4-Imidazoleacetic acid

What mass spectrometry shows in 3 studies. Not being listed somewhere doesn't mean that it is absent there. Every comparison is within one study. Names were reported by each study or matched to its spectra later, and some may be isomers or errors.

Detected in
urine (Homo sapiens)  1 study
blood plasma (Mus musculus)  1 study

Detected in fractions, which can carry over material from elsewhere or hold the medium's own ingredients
reactor water, culture medium (microbial community)  1 study